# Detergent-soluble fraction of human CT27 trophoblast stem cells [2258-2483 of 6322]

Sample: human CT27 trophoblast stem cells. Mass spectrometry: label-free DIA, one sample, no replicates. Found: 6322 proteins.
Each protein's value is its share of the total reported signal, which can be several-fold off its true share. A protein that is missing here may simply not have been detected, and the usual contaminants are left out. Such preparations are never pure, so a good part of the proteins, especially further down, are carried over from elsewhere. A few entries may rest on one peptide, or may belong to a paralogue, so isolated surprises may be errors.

Protein FAM98B (FAM98B): 63 ppm, known location: nucleus and cytoplasm; Cytochrome P450 1A1 (CYP1A1): 63 ppm, known location: endoplasmic reticulum and mitochondrion; Protein transport protein Sec16A (SEC16A): 63 ppm, known location: endoplasmic reticulum and Golgi; Symplekin (SYMPK): 63 ppm, known location: cytoplasm and cytoskeleton; Glycerol-3-phosphate acyltransferase 3 (GPAT3): 63 ppm, known location: endoplasmic reticulum; Catechol O-methyltransferase (COMT): 63 ppm, known location: cytoplasm and cell membrane; Histidine--tRNA ligase, cytoplasmic (HARS1): 63 ppm, known location: cytoplasm; Ubiquinol-cytochrome c reductase complex assembly factor 2 (UQCC2): 63 ppm, known location: mitochondrion; Phosphatidylcholine:ceramide cholinephosphotransferase 1 (SGMS1): 63 ppm, known location: Golgi; Amyloid-beta precursor protein (APP): 63 ppm, known location: cell membrane and membrane; Targeting protein for Xklp2 (TPX2): 63 ppm, known location: nucleus and cytoplasm; Rhophilin-2 (RHPN2): 63 ppm, known location: cytoplasm and perinuclear region; RNA-binding protein RO60 (RO60): 62 ppm, known location: cytoplasm; Electrogenic aspartate/glutamate antiporter SLC25A12, mitochondrial (SLC25A12): 62 ppm, known location: mitochondrion; Glutamyl-tRNA(Gln) amidotransferase subunit B, mitochondrial (GATB): 62 ppm, known location: mitochondrion; CCR4-NOT transcription complex subunit 1 (CNOT1): 62 ppm, known location: cytoplasm and p-body; Neuroguidin (NGDN): 62 ppm, known location: nucleus and nucleolus; Glycogen phosphorylase, brain form (PYGB): 62 ppm; SH3 and PX domain-containing protein 2B (SH3PXD2B): 62 ppm, known location: cytoplasm and cell projection; Small ribosomal subunit protein uS12 (RPS23): 62 ppm, known location: cytoplasm and cytosol; HLA class I histocompatibility antigen, B alpha chain (HLA-B): 62 ppm, known location: cell membrane and endoplasmic reticulum; Serine palmitoyltransferase 2 (SPTLC2): 62 ppm, known location: endoplasmic reticulum; E3 ubiquitin-protein ligase TRIM33 (TRIM33): 62 ppm, known location: nucleus; Protein enabled homolog (ENAH): 62 ppm, known location: cytoplasm and cytoskeleton; Protein FMC1 homolog (FMC1): 62 ppm, known location: mitochondrion; U6 snRNA-associated Sm-like protein LSm8 (LSM8): 62 ppm, known location: nucleus; Transcription factor A, mitochondrial (TFAM): 62 ppm, known location: mitochondrion; Dimethyladenosine transferase (DIMT1): 62 ppm, known location: nucleus and nucleoplasm.
Band 4.1-like protein 3 (EPB41L3): 62 ppm, known location: cytoplasm and cytoskeleton; Pogo transposable element with ZNF domain (POGZ): 62 ppm, known location: nucleus and chromosome; Something about silencing protein 10 (UTP3): 62 ppm, known location: nucleus and nucleolus; Fibronectin type III domain-containing protein 3B (FNDC3B): 62 ppm, known location: membrane; Ras-related protein Rab-33B (RAB33B): 62 ppm, known location: Golgi and preautophagosomal structure membrane; Plexin-A1 (PLXNA1): 62 ppm, known location: cell membrane; Transcription cofactor vestigial-like protein 1 (VGLL1): 61 ppm, known location: nucleus; MAGUK p55 subfamily member 7 (MPP7): 61 ppm, known location: membrane and lateral cell membrane; Putative phospholipase B-like 2 (PLBD2): 61 ppm, known location: lysosome; DnaJ homolog subfamily C member 1 (DNAJC1): 61 ppm, known location: endoplasmic reticulum and nucleus; Ephrin type-A receptor 1 (EPHA1): 61 ppm, known location: cell membrane; C-Jun-amino-terminal kinase-interacting protein 4 (SPAG9): 61 ppm, known location: cytoplasm and perinuclear region; Proteasomal ubiquitin receptor ADRM1 (ADRM1): 61 ppm, known location: cytoplasm and nucleus; Heat shock 70 kDa protein 4L (HSPA4L): 61 ppm, known location: cytoplasm and nucleus; Nucleolar protein 6 (NOL6): 61 ppm, known location: nucleus and nucleolus; Uncharacterized protein KIAA2013 (KIAA2013): 61 ppm, known location: membrane; Cationic amino acid transporter 4 (SLC7A4): 61 ppm, known location: membrane; Protein NCBP2AS2 (NCBP2AS2): 61 ppm; Sialidase-1 (NEU1): 61 ppm, known location: lysosome and cell membrane; Golgi-specific brefeldin A-resistance guanine nucleotide exchange factor 1 (GBF1): 61 ppm, known location: Golgi and endoplasmic reticulum; Transcription initiation factor IIA subunit 1 (GTF2A1): 61 ppm, known location: nucleus; Laminin subunit gamma-2 (LAMC2): 61 ppm, known location: secreted and extracellular space; Selenoprotein M (SELENOM): 61 ppm, known location: cytoplasm and perinuclear region; Iron-sulfur cluster assembly factor IBA57, mitochondrial (IBA57): 61 ppm, known location: mitochondrion; Bromodomain-containing protein 2 (BRD2): 61 ppm, known location: nucleus and chromosome; Haloacid dehalogenase-like hydrolase domain-containing protein 3 (HDHD3): 61 ppm; Peroxisomal membrane protein 11B (PEX11B): 61 ppm, known location: peroxisome; Phenylalanine--tRNA ligase, mitochondrial (FARS2): 61 ppm, known location: mitochondrion.
Serine/threonine-protein kinase PLK1 (PLK1): 61 ppm, known location: nucleus and chromosome; Ubiquitin-conjugating enzyme E2 A (UBE2A): 61 ppm, known location: late endosome and lysosome; Stromal interaction molecule 1 (STIM1): 61 ppm, known location: cell membrane and endoplasmic reticulum; ATP-dependent RNA helicase DDX19A (DDX19A): 61 ppm, known location: cytoplasm and nucleus; Ubiquinol-cytochrome-c reductase complex assembly factor 3 (UQCC3): 60 ppm, known location: mitochondrion; Dehydrogenase/reductase SDR family member 7B (DHRS7B): 60 ppm, known location: endoplasmic reticulum; Utrophin (UTRN): 60 ppm, known location: postsynaptic cell membrane and cytoplasm; Melanoma inhibitory activity protein 2 (MIA2): 60 ppm, known location: endoplasmic reticulum; Polyadenylate-binding protein-interacting protein 1 (PAIP1): 60 ppm, known location: cytoplasm; Protein NOXP20 (FAM114A1): 60 ppm, known location: cytoplasm; Phosphatidylinositol 5-phosphate 4-kinase type-2 alpha (PIP4K2A): 60 ppm, known location: cell membrane and nucleus; Cleavage stimulation factor subunit 3 (CSTF3): 60 ppm, known location: nucleus; Peptidyl-prolyl cis-trans isomerase FKBP9 (FKBP9): 60 ppm, known location: endoplasmic reticulum; Death domain-associated protein 6 (DAXX): 60 ppm, known location: cytoplasm and nucleus; Coiled-coil-helix-coiled-coil-helix domain-containing protein 5 (CHCHD5): 60 ppm, known location: mitochondrion; Myristoylated alanine-rich C-kinase substrate (MARCKS): 60 ppm, known location: cell membrane and cytoplasm; Integrin alpha-V (ITGAV): 60 ppm, known location: cell membrane and cell junction; Phosphoribosylformylglycinamidine synthase (PFAS): 60 ppm, known location: cytoplasm; Disintegrin and metalloproteinase domain-containing protein 17 (ADAM17): 60 ppm, known location: cell membrane; Phosphatidate cytidylyltransferase 1 (CDS1): 60 ppm, known location: endoplasmic reticulum; Paxillin (PXN): 60 ppm, known location: cytoplasm and cytoskeleton; Nitric oxide-associated protein 1 (NOA1): 60 ppm, known location: mitochondrion; Carnitine O-acetyltransferase (CRAT): 60 ppm, known location: endoplasmic reticulum and peroxisome; DDB1- and CUL4-associated factor 13 (DCAF13): 60 ppm, known location: nucleus and nucleolus; NADH dehydrogenase [ubiquinone] iron-sulfur protein 5 (NDUFS5): 60 ppm, known location: mitochondrion; Coiled-coil domain-containing protein 6 (CCDC6): 60 ppm, known location: cytoplasm and cytoskeleton; Methionine--tRNA ligase, mitochondrial (MARS2): 60 ppm, known location: mitochondrion; AP-1 complex-associated regulatory protein (AP1AR): 60 ppm, known location: Golgi and late endosome.
Peptidyl-prolyl cis-trans isomerase-like 1 (PPIL1): 60 ppm, known location: nucleus; Twinfilin-1 (TWF1): 60 ppm, known location: cytoplasm and cytoskeleton; Mitochondrial fission 1 protein (FIS1): 59 ppm, known location: mitochondrion and peroxisome; Tether containing UBX domain for GLUT4 (ASPSCR1): 59 ppm, known location: endomembrane system and endoplasmic reticulum; Transmembrane protein 126A (TMEM126A): 59 ppm, known location: mitochondrion; Poly(A)-specific ribonuclease PARN (PARN): 59 ppm, known location: nucleus and cytoplasm; Protein DDI1 homolog 2 (DDI2): 59 ppm, known location: cytoplasm and cytosol; Ribonucleases P/MRP protein subunit POP1 (POP1): 59 ppm, known location: nucleus and nucleolus; ATP-binding cassette sub-family E member 1 (ABCE1): 59 ppm, known location: cytoplasm and mitochondrion; Bcl-2-like protein 12 (BCL2L12): 59 ppm; Syntaxin-4 (STX4): 59 ppm, known location: cell membrane and cell projection; Endothelial protein C receptor (PROCR): 59 ppm, known location: membrane; Selenide, water dikinase 1 (SEPHS1): 59 ppm, known location: cell membrane and nucleus; CUB domain-containing protein 1 (CDCP1): 59 ppm, known location: cell membrane and secreted; Peripheral plasma membrane protein CASK (CASK): 59 ppm, known location: nucleus and cytoplasm; Cleavage and polyadenylation specificity factor subunit 4 (CPSF4): 59 ppm, known location: nucleus; WD40 repeat-containing protein SMU1 (SMU1): 59 ppm, known location: cytoplasm and nucleus; Large ribosomal subunit protein bL27m (MRPL27): 59 ppm, known location: mitochondrion; N-acetyl-D-glucosamine kinase (NAGK): 59 ppm; RNA-binding protein 28 (RBM28): 59 ppm, known location: nucleus and nucleolus; Arginine/serine-rich coiled-coil protein 2 (RSRC2): 59 ppm; Protein unc-45 homolog A (UNC45A): 59 ppm, known location: cytoplasm and perinuclear region; Phostensin (PPP1R18): 59 ppm, known location: cytoplasm and cytoskeleton; Tight junction protein ZO-3 (TJP3): 59 ppm, known location: cell membrane and cell junction; 2',3'-cyclic-nucleotide 3'-phosphodiesterase (CNP): 59 ppm, known location: membrane and melanosome; von Willebrand factor A domain-containing protein 8 (VWA8): 59 ppm, known location: mitochondrion and peroxisome; Golgi-associated PDZ and coiled-coil motif-containing protein (GOPC): 59 ppm, known location: cytoplasm and Golgi; Alanyl-tRNA editing protein Aarsd1 (AARSD1): 59 ppm, known location: cytoplasm.
Putative hydrolase DDAH2 (DDAH2): 59 ppm, known location: cytoplasm and mitochondrion; Palmitoyl-protein thioesterase ABHD10, mitochondrial (ABHD10): 59 ppm, known location: mitochondrion; U4/U6 small nuclear ribonucleoprotein Prp31 (PRPF31): 59 ppm, known location: nucleus and cajal body; Ferrochelatase, mitochondrial (FECH): 59 ppm, known location: mitochondrion; DNA repair protein XRCC1 (XRCC1): 59 ppm, known location: nucleus and chromosome; Gamma-glutamylcyclotransferase (GGCT): 59 ppm; Dual specificity mitogen-activated protein kinase kinase 2 (MAP2K2): 59 ppm, known location: cytoplasm and membrane; Small ribosomal subunit protein mS25 (MRPS25): 59 ppm, known location: mitochondrion; Protein O-glucosyltransferase 2 (POGLUT2): 59 ppm, known location: endoplasmic reticulum; Chromatin assembly factor 1 subunit A (CHAF1A): 59 ppm, known location: nucleus; Rab GDP dissociation inhibitor alpha (GDI1): 58 ppm, known location: cytoplasm and Golgi; Arf-GAP domain and FG repeat-containing protein 1 (AGFG1): 58 ppm, known location: nucleus and cytoplasmic vesicle; Proteasome activator complex subunit 1 (PSME1): 58 ppm; Thyroid receptor-interacting protein 11 (TRIP11): 58 ppm, known location: Golgi and cytoplasm; DNA-directed RNA polymerase II subunit RPB2 (POLR2B): 58 ppm, known location: nucleus; Endophilin-A2 (SH3GL1): 58 ppm, known location: cytoplasm and early endosome membrane; DnaJ homolog subfamily B member 4 (DNAJB4): 58 ppm, known location: cytoplasm and cell membrane; Ribonuclease P protein subunit p38 (RPP38): 58 ppm, known location: nucleus and nucleolus; RNA-binding protein 27 (RBM27): 58 ppm, known location: cytoplasm and nucleus; SUMO-activating enzyme subunit 1 (SAE1): 58 ppm, known location: nucleus; E3 ubiquitin-protein ligase BRE1B (RNF40): 58 ppm, known location: nucleus; Serine/threonine-protein phosphatase 2A 65 kDa regulatory subunit A beta isoform (PPP2R1B): 58 ppm; Serine/threonine-protein kinase 24 (STK24): 58 ppm, known location: cytoplasm and nucleus; Sodium-dependent phosphate transporter 2 (SLC20A2): 58 ppm, known location: cell membrane and apical cell membrane; Beta-catenin-like protein 1 (CTNNBL1): 58 ppm, known location: nucleus and cytoplasm; Required for meiotic nuclear division protein 1 homolog (RMND1): 58 ppm, known location: mitochondrion; Transcription factor JunD (JUND): 58 ppm, known location: nucleus; NADH dehydrogenase [ubiquinone] 1 alpha subcomplex subunit 7 (NDUFA7): 58 ppm, known location: mitochondrion.
Syntaxin-binding protein 3 (STXBP3): 58 ppm, known location: cytoplasm and cytosol; Phospholipase D1 (PLD1): 58 ppm, known location: cytoplasm and perinuclear region; Electron transfer flavoprotein-ubiquinone oxidoreductase, mitochondrial (ETFDH): 58 ppm, known location: mitochondrion; CCA tRNA nucleotidyltransferase 1, mitochondrial (TRNT1): 58 ppm, known location: mitochondrion and cytoplasm; 3-ketodihydrosphingosine reductase (KDSR): 58 ppm, known location: endoplasmic reticulum; Protein jagunal homolog 1 (JAGN1): 58 ppm, known location: endoplasmic reticulum; Ubiquitin-conjugating enzyme E2 variant 1 (UBE2V1): 58 ppm, known location: nucleus; Choline/ethanolamine transporter FLVCR2 (FLVCR2): 58 ppm, known location: cell membrane and mitochondrion; UBX domain-containing protein 7 (UBXN7): 58 ppm, known location: nucleus; Ubiquitin carboxyl-terminal hydrolase 5 (USP5): 58 ppm, known location: cytoplasm and stress granule; U3 small nucleolar RNA-associated protein 6 homolog (UTP6): 58 ppm, known location: nucleus and nucleolus; Lysosomal Pro-X carboxypeptidase (PRCP): 57 ppm, known location: lysosome; Tubulin--tyrosine ligase-like protein 12 (TTLL12): 57 ppm, known location: cytoplasm and midbody; DNA damage-binding protein 1 (DDB1): 57 ppm, known location: cytoplasm and nucleus; TOX high mobility group box family member 4 (TOX4): 57 ppm, known location: nucleus and chromosome; Rab3 GTPase-activating protein catalytic subunit (RAB3GAP1): 57 ppm, known location: cytoplasm and endoplasmic reticulum; Stomatin (STOM): 57 ppm, known location: cell membrane and cytoplasm; Pre-rRNA-processing protein TSR1 homolog (TSR1): 57 ppm, known location: nucleus and nucleolus; Phospholipase B-like 1 (PLBD1): 57 ppm, known location: lysosome; N-alpha-acetyltransferase 10 (NAA10): 57 ppm, known location: cytoplasm and nucleus; Angio-associated migratory cell protein (AAMP): 57 ppm, known location: cell membrane and cytoplasm; Structural maintenance of chromosomes protein 2 (SMC2): 57 ppm, known location: nucleus and cytoplasm; YTH domain-containing family protein 2 (YTHDF2): 57 ppm, known location: cytoplasm and cytosol; Ribosomal RNA-processing protein 8 (RRP8): 57 ppm, known location: nucleus and nucleolus; HCLS1-associated protein X-1 (HAX1): 57 ppm, known location: mitochondrion and endoplasmic reticulum; Glycerol-3-phosphate acyltransferase 4 (GPAT4): 57 ppm, known location: endoplasmic reticulum; Chitobiosyldiphosphodolichol beta-mannosyltransferase (ALG1): 57 ppm, known location: endoplasmic reticulum; Unconventional myosin-VI (MYO6): 57 ppm, known location: Golgi and nucleus.
ATP-binding cassette sub-family B member 10, mitochondrial (ABCB10): 57 ppm, known location: mitochondrion; Transcription elongation factor 1 homolog (ELOF1): 57 ppm, known location: nucleus and chromosome; Guided entry of tail-anchored proteins factor CAMLG (CAMLG): 57 ppm, known location: endoplasmic reticulum; Constitutive coactivator of PPAR-gamma-like protein 1 (FAM120A): 57 ppm, known location: cytoplasm and cell membrane; E3 SUMO-protein ligase PIAS4 (PIAS4): 57 ppm, known location: nucleus and pml body; Copper transport protein ATOX1 (ATOX1): 57 ppm; Structural maintenance of chromosomes protein 3 (SMC3): 57 ppm, known location: nucleus and chromosome; SWI/SNF-related matrix-associated actin-dependent regulator of chromatin subfamily A member 2 (SMARCA2): 56 ppm, known location: nucleus; Coxsackievirus and adenovirus receptor (CXADR): 56 ppm, known location: cell membrane and basolateral cell membrane; U4/U6.U5 small nuclear ribonucleoprotein 27 kDa protein (SNRNP27): 56 ppm, known location: nucleus; Protein MAL2 (MAL2): 56 ppm, known location: cell membrane and apical cell membrane; Mitochondrial 10-formyltetrahydrofolate dehydrogenase (ALDH1L2): 56 ppm, known location: mitochondrion; Striatin (STRN): 56 ppm, known location: cytoplasm and membrane; Surfeit locus protein 6 (SURF6): 56 ppm, known location: nucleus and nucleoplasm; Tissue factor (F3): 56 ppm, known location: membrane and secreted; Lysine-rich nucleolar protein 1 (KNOP1): 56 ppm, known location: nucleus and nucleolus; Phosphoprotein associated with glycosphingolipid-enriched microdomains 1 (PAG1): 56 ppm, known location: cell membrane; Succinate dehydrogenase assembly factor 3, mitochondrial (SDHAF3): 56 ppm, known location: mitochondrion; Pyridoxal kinase (PDXK): 56 ppm, known location: cytoplasm and cytosol; Lysosomal acid glucosylceramidase (GBA1): 56 ppm, known location: lysosome; AP-1 complex subunit mu-2 (AP1M2): 56 ppm, known location: Golgi and cytoplasmic vesicle; Reticulophagy regulator 2 (RETREG2): 56 ppm, known location: endoplasmic reticulum; Mediator of RNA polymerase II transcription subunit 25 (MED25): 56 ppm, known location: nucleus; Cytoplasmic dynein 1 light intermediate chain 1 (DYNC1LI1): 56 ppm, known location: cytoplasm and chromosome; Tetraspanin-14 (TSPAN14): 56 ppm, known location: cell membrane; High affinity cationic amino acid transporter 1 (SLC7A1): 56 ppm, known location: cell membrane; A-kinase anchor protein 8 (AKAP8): 56 ppm, known location: nucleus and nucleolus; Small ribosomal subunit protein bS18m (MRPS18C): 56 ppm, known location: mitochondrion.
Mitochondrial intermembrane space import and assembly protein 40 (CHCHD4): 55 ppm, known location: mitochondrion; Hyccin (HYCC1): 55 ppm, known location: cytoplasm and cytosol; Leucine zipper protein 1 (LUZP1): 55 ppm, known location: cytoplasm and cytoskeleton; Histone acetyltransferase type B catalytic subunit (HAT1): 55 ppm, known location: nucleus and mitochondrion; Serine/threonine-protein kinase 3 (STK3): 55 ppm, known location: cytoplasm and nucleus; GTP-binding protein 4 (GTPBP4): 55 ppm, known location: nucleus and nucleolus; S-adenosylhomocysteine hydrolase-like protein 1 (AHCYL1): 55 ppm, known location: endoplasmic reticulum and cytoplasm; WD repeat-containing protein 3 (WDR3): 55 ppm, known location: nucleus and nucleolus; Cytoplasmic protein NCK2 (NCK2): 55 ppm, known location: cytoplasm and endoplasmic reticulum; Large ribosomal subunit protein mL51 (MRPL51): 55 ppm, known location: mitochondrion; General transcription factor 3C polypeptide 3 (GTF3C3): 55 ppm, known location: nucleus; Isochorismatase domain-containing protein 2 (ISOC2): 55 ppm, known location: cytoplasm and nucleus; Basal cell adhesion molecule (BCAM): 55 ppm, known location: cell membrane; N-sulphoglucosamine sulphohydrolase (SGSH): 55 ppm, known location: lysosome; Microtubule-associated protein RP/EB family member 2 (MAPRE2): 55 ppm, known location: cytoplasm and cytoskeleton; Protein odr-4 homolog (ODR4): 55 ppm, known location: membrane; Protein ZNRD2 (ZNRD2): 55 ppm, known location: cytoplasm; General transcription factor 3C polypeptide 5 (GTF3C5): 55 ppm, known location: nucleus; C-terminal-binding protein 2 (CTBP2): 55 ppm, known location: nucleus and synapse; Genetic suppressor element 1 (GSE1): 55 ppm; Cytochrome c oxidase subunit 7C, mitochondrial (COX7C): 54 ppm, known location: mitochondrion; 5-cytosine rRNA methyltransferase NSUN4 (NSUN4): 54 ppm, known location: mitochondrion; Rab11 family-interacting protein 4 (RAB11FIP4): 54 ppm, known location: endosome and cytoplasm; EF-hand domain-containing protein D1 (EFHD1): 54 ppm, known location: mitochondrion; High mobility group protein HMG-I/HMG-Y (HMGA1): 54 ppm, known location: nucleus and chromosome; Replication factor C subunit 4 (RFC4): 54 ppm, known location: nucleus; Cyclin-dependent kinase 9 (CDK9): 54 ppm, known location: nucleus and cytoplasm; Stromal membrane-associated protein 1 (SMAP1): 54 ppm, known location: cell membrane.
Band 4.1-like protein 5 (EPB41L5): 54 ppm, known location: cytoplasm and cell junction; Forkhead box protein K1 (FOXK1): 54 ppm, known location: nucleus and cytoplasm.